Arabidopsis thaliana RPN2A (26S proteasome non-ATPase regulatory subunit 1 homolog A)

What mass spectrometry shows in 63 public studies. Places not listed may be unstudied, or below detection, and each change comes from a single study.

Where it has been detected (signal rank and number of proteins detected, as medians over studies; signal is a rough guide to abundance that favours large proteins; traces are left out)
• root  no. 550 of 5700 (6 studies, 340 to 770)
• leaf epidermis (Arabidopsis thaliana with Fusarium graminearum)  no. 470 of 3600 (1 study)
• leaf epidermis  no. 480 of 3700 (1 study)
• mature pollen  no. 640 of 3700 (1 study)
• cultured cells  no. 640 of 3500 (3 studies, 340 to 980)
• whole plant  no. 740 of 4600 (5 studies, 360 to 3300)
• shoot  no. 730 of 4400 (5 studies, 210 to 1100)
• cell suspension culture  no. 820 of 4800 (1 study)
• dry seed  no. 670 of 2800 (1 study)
• seed  no. 510 of 1400 (3 studies, 360 to 600)
• embryo  no. 610 of 1900 (1 study)
• seedling  no. 900 of 4000 (17 studies, middle half 580 to 1100)
• seedling (Arabidopsis thaliana with Actinacidiphila cocklensis)  no. 960 of 2400 (1 study)
• rosette  no. 1200 of 3800 (3 studies, 820 to 1600)
• seedling (Arabidopsis thaliana with Actinacidiphila bryophytorum)  no. 1000 of 2400 (1 study)
• leaf  no. 1100 of 2900 (10 studies, middle half 820 to 1600)

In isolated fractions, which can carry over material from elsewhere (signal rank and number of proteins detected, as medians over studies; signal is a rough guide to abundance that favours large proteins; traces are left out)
• cotyledon, soluble fraction  no. 230 of 1800 (1 study)
• cell suspension culture, soluble fraction  no. 480 of 6000 (1 study)
• inflorescence, nuclei-enriched extract  no. 390 of 3200 (1 study)
• seed, polysomes  no. 620 of 5300 (1 study)
• seed, monosomes  no. 930 of 6300 (1 study)
• leaf, membranes  no. 640 of 2600 (1 study)
• cultured cells, clathrin-coated vesicles  no. 960 of 3400 (1 study)

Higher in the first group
• 150 mM NaCl for 2 days vs untreated, in Col-0 — seedlings of Arabidopsis thaliana Col-0 — 2.1× (n=3)

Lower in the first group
• 72 h vs 48 h after imbibition — seeds of Arabidopsis thaliana Col-0 — 2.8× (n=3)

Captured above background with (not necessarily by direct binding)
• FLAG-tagged wild-type HSP70-1 pull-down vs untagged control — anti-FLAG pull-downs from roots of Arabidopsis thaliana fei1fei2 seedlings — 2.3× (n=6)
• PAG1 pull-down vs untagged Col-0 control, both without ATP — affinity purifications from Arabidopsis thaliana seedlings — 22× (n=3)
• RPT4a pull-down vs untagged Col-0 control, both without ATP — affinity purifications from Arabidopsis thaliana seedlings — 130× (n=3)
• RPT4b pull-down vs untagged Col-0 control, both without ATP — affinity purifications from Arabidopsis thaliana seedlings — 73× (n=3)
• PAG1 pull-down vs untagged Col-0 control, both with ATP — affinity purifications from Arabidopsis thaliana seedlings — 140× (n=3)
• RPT4a pull-down vs untagged Col-0 control, both with ATP — affinity purifications from Arabidopsis thaliana seedlings — 290× (n=3)
• 3HA-FBW2 pull-down vs Col-0 control — anti-HA immunoprecipitates from Arabidopsis thaliana seedlings — quantified only in FBW2 bait (n=4)
• 3HA-FBW2 pull-down in ago1-27 mutant vs Col-0 control — anti-HA immunoprecipitates from Arabidopsis thaliana seedlings — quantified only in FBW2 in ago1-27 (n=4)
• AP-3β-GFP pull-down vs GFP alone — anti-GFP pull-downs from 7-day-old Arabidopsis thaliana seedlings expressing AP-3β-GFP vs anti-GFP pull-downs from 7-day-old Arabidopsis thaliana seedlings expressing GFP — quantified only in AP-3β-GFP (n=2)
• SWP73B-YFP pull-down vs YFP-only control — anti-GFP pull-downs from three-week-old Arabidopsis thaliana plants — 2.4× (n=6)

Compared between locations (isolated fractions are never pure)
• purified trichomes vs trichome-depleted leaf — Arabidopsis thaliana — 24× higher (n=4)